== BP2233 Uncharacterized protein in Bordetella pertussis ==

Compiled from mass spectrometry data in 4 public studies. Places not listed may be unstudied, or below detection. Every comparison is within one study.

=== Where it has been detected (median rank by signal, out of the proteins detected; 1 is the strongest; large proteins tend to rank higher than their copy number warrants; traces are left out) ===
cultured cells [#900 of 1500 (3 studies, 670 to 900)]

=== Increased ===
Bordetella pertussis Tohama I cultured in Steiner-Scholte medium | hfq deletion vs wild type, both in iron-replete medium | 2.6-fold (n=4)
Bordetella pertussis Tohama I cultured in Steiner-Scholte medium | iron-depleted vs iron-replete medium, wild type | 6.5-fold (n=4)
Bordetella pertussis Tohama I cultured in Steiner-Scholte medium | iron-depleted vs iron-replete medium, hfq mutant | 2.4-fold (n=4)

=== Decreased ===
Bordetella pertussis Tohama I bacterial cells grown in Stainer-Scholte medium | JN1 rplN 5'-UTR mutant vs wild type | 15-fold (n=3)
TCA-precipitated culture supernatant of Bordetella pertussis Tohama I grown in Stainer-Scholte medium | JN1 rplN 5'-UTR mutant vs wild type | quantified only in Wild type (n=3)
Bordetella pertussis Tohama I cells grown in Stainer-Scholte medium | 50 mM MgSO4 modulating conditions vs non-modulating conditions, in wild type | 7.7-fold (n=5)